Fructose-bisphosphate aldolase C-B (aldocb) in Danio rerio [Q8JH70]

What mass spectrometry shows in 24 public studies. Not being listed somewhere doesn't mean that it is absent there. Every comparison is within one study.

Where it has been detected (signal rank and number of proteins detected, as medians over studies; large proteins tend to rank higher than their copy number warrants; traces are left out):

- retina — no. 11 of 1300 (1 study)
- telencephalon — no. 13 of 700 (1 study)
- brain — no. 14 of 800 (1 study)
- medulla oblongata — no. 16 of 580 (1 study)
- tectum and habenula — no. 18 of 720 (1 study)
- atrium — no. 110 of 5300 (1 study)
- ventricle — no. 120 of 5000 (1 study)
- eye — no. 70 of 1700 (2 studies, 61 to 79)
- PAC2 cells — no. 220 of 6400 (1 study)
- heart atrium — no. 160 of 830 (1 study)
- heart — no. 190 of 1200 (1 study)
- embryo — no. 300 of 2700 (4 studies, 250 to 400)
- heart ventricle — no. 120 of 440 (1 study)
- larva — no. 250 of 1300 (3 studies, 80 to 380)
- sperm — no. 470 of 4700 (1 study)
- testis — no. 340 of 1100 (1 study)
- larval trunk — no. 1100 of 5700 (1 study)
- endothelial cells — no. 1300 of 2000 (1 study)
- liver — no. 2900 of 5200 (1 study)

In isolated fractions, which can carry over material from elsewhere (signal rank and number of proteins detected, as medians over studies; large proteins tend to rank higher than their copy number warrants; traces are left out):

- retina photoreceptors, outer segments — no. 37 of 1000 (1 study)
- brain, myelin — no. 42 of 480 (1 study)
- lens, cortex — no. 110 of 1600 (1 study)
- lens, nucleus — no. 180 of 1500 (1 study)

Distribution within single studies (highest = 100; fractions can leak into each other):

- fractions of heart ventricle: whole 100